## Bacillus subtilis yitH Uncharacterized N-acetyltransferase YitH

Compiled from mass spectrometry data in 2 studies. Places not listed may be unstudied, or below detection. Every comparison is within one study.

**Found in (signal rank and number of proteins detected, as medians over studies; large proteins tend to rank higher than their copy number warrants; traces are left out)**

- cultured cells; #1000 of 1700 (1 study)
- pellicle biofilm; #1300 of 2500 (1 study)

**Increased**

- 20 h vs 8 h of biofilm growth [pellicle biofilm of Bacillus subtilis NCIB 3610]: 2.4-fold (n=3)
- 32 h vs 8 h of biofilm growth [pellicle biofilm of Bacillus subtilis NCIB 3610]: 1.6-fold (n=3)